**Aedes aegypti 5575993 (Uncharacterized protein)**

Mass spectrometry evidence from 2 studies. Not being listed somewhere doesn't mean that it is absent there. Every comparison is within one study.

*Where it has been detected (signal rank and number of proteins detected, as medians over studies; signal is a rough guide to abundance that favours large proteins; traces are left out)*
- midgut | no. 100 of 2900 (1 study)
- testis (Aedes aegypti with Wolbachia pipientis) | no. 310 of 2400 (1 study)

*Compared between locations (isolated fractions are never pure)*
- early embryo vs testis, in Aedes aegypti: quantified only in testis (n=3)